# Synaptojanin-2-binding protein (Synj2bp) in Rattus norvegicus

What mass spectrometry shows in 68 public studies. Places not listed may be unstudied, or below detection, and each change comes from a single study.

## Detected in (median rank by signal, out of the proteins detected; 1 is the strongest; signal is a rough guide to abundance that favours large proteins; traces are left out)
kidney tubules; no. 700 of 5900 (1 study)
glomerulus; no. 720 of 6200 (1 study)
left ventricle; no. 1000 of 5400 (1 study)
kidney; no. 1100 of 4000 (6 studies, 840 to 1600)
heart; no. 1000 of 3100 (12 studies, middle half 690 to 1500)
heart ventricle; no. 840 of 2100 (1 study)
liver; no. 1000 of 2900 (10 studies, middle half 750 to 1100)
spermatids; no. 1300 of 4200 (1 study)
spinal cord; no. 1500 of 4900 (3 studies, 1200 to 2500)
skeletal muscle; no. 1100 of 2600 (2 studies, 860 to 1400)
right ventricle; no. 1600 of 5300 (1 study)
muscle; no. 880 of 1400 (1 study)
spermatocytes; no. 1500 of 4300 (1 study)
cultured neuronal cells; no. 1800 of 6300 (1 study)
atrial cardiomyocytes; no. 1600 of 4400 (1 study)
prostate; no. 1500 of 3900 (1 study)
nucleus accumbens; no. 1900 of 5900 (2 studies, 1000 to 2900)
right atrium; no. 1900 of 5700 (1 study)
left atrium; no. 1900 of 5600 (1 study)
testis; no. 1500 of 3000 (4 studies, 1400 to 2000)
heart left ventricle; no. 1700 of 3300 (4 studies, 720 to 1800)
cardiomyocytes; no. 1800 of 4000 (3 studies, 1000 to 3200)
lateral septum; no. 1800 of 3800 (1 study)
brain; no. 1700 of 3300 (7 studies, 1200 to 1900)
bone marrow mesenchymal stromal cells; no. 2700 of 7300 (1 study)
primary hepatocytes; no. 1500 of 2200 (1 study)
lung; no. 2300 of 5100 (3 studies, 1700 to 3100)
Sertoli cells; no. 2100 of 4400 (1 study)
hippocampus; no. 2400 of 5600 (5 studies, 1700 to 2600)
medial prefrontal cortex; no. 2200 of 4500 (1 study)
PC12 cells; no. 2000 of 3600 (1 study)
frontal cortex; no. 2600 of 5800 (2 studies, 720 to 4500)
spleen; no. 1800 of 2600 (1 study)
cerebellar white matter; no. 2600 of 4900 (1 study)
INS-1 832/13 cells; no. 2200 of 3200 (1 study)
cerebral cortex; no. 2400 of 3900 (1 study)
INS-1E cells; no. 4100 of 10000 (1 study)
submandibular gland; no. 2900 of 4700 (1 study)
primitive heart tube; no. 3600 of 7100 (1 study)
heart primordium; no. 3700 of 7200 (1 study)
NR8383 cells; no. 3400 of 6000 (1 study)
cortical neurons; no. 3000 of 4700 (1 study)
cerebellum molecular layer; no. 3300 of 5100 (1 study)
neurointermediate lobe of pituitary; no. 4100 of 7400 (2 studies, 3800 to 4400)

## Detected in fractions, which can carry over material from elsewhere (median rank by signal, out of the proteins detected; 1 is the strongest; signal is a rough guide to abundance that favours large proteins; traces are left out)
right ventricle, mitochondria; no. 560 of 2500 (1 study)
INS-1E cells, nucleus; no. 2100 of 9300 (1 study)
INS-1E cells, membranes; no. 2300 of 9300 (1 study)

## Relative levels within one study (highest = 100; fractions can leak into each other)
left ventricle 100, right ventricle 54, left atrium 32, right atrium 29
heart 100, liver 86, kidney 77, skeletal muscle 54, down to spleen 12
kidney 100, skeletal muscle 44, testis 43, lung 23
fractions of INS-1E cells: nucleus 100, membranes 56, whole 31, cytoplasm 1

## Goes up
7-day myotubes vs undifferentiated myoblasts [membrane-enriched fraction of rat L6 myoblast cell line differentiated into myotubes]: 1.4-fold (n=3)

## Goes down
Tbx18 transduction vs GFP transduction [neonatal rat ventricular myocytes in culture]: 1.4-fold (n=5)

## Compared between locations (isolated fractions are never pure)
cardiac fibroblasts vs cardiomyocytes [Rattus norvegicus]: 1.9-fold lower (n=3)
cytoplasm vs total lysate [Rattus norvegicus INS-1E cells]: 28-fold lower (n=3)
nucleus vs total lysate [Rattus norvegicus INS-1E cells]: 3-fold higher (n=3)
kidney vs lung [Rattus norvegicus]: 5.8-fold higher (n=8, technical repeats)
left atrium vs left ventricle [heart tissue of rats]: 3-fold lower (n=3)
liver vs brain [Rattus norvegicus]: 2.2-fold higher (n=8, technical repeats)
lung vs kidney [Rattus norvegicus]: 4.7-fold lower (n=4)
leg muscle vs kidney [Rattus norvegicus]: 2-fold lower (n=4)
testis vs kidney [Rattus norvegicus]: 2.2-fold lower (n=4)